Title: Aedes aegypti 5579176 Nucleoprotein TPR

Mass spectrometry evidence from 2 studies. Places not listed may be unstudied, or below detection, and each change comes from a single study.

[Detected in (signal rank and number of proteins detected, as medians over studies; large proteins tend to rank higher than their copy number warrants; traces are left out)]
  testis (Aedes aegypti with Wolbachia pipientis)	rank 220 of 2400 (1 study)
  Aag-2 cells (Aedes aegypti with Chikungunya virus)	rank 440 of 1300 (1 study)
  Aag-2 cells	rank 500 of 1400 (1 study)

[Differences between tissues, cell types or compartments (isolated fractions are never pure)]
  early embryo vs testis [Aedes aegypti]: 30-fold lower (n=3)